ACTN4, F-actin cross-linking protein in Equus caballus [A0A3Q2I5S8]

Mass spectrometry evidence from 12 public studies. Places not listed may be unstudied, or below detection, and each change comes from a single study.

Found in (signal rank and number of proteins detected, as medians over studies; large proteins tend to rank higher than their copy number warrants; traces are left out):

  myofibroblasts; #16 of 3200 (1 study)
  dental pulp; #33 of 880 (1 study)
  deep digital flexor tendon; #86 of 3900 (1 study)
  common digital extensor tendon; #86 of 3800 (1 study)
  superficial digital flexor tendon; #95 of 4600 (1 study)
  synovial fluid; #48 of 670 (1 study)
  endometrium; #140 of 2000 (1 study)
  uterine fluid; #72 of 360 (1 study)
  yolk sac fluid; #160 of 660 (1 study)
  seminal plasma; #180 of 550 (1 study)
  articular cartilage; #450 of 3000 (1 study)
  right ventricle; #610 of 4600 (1 study)
  right atrium; #760 of 3900 (2 studies, 620 to 890)
  left ventricle; #960 of 3600 (2 studies, 800 to 1100)
  left atrium; #900 of 3100 (3 studies, 620 to 1000)

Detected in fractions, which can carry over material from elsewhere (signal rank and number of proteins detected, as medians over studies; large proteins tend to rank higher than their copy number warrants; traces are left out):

  co-culture, culture medium; #22 of 600 (1 study)
  myofibroblasts, culture medium; #29 of 610 (1 study)
  endometrial mesenchymal stem cells, culture medium; #24 of 230 (1 study)
  superficial digital flexor tendon, interfascicular matrix; #32 of 370 (1 study)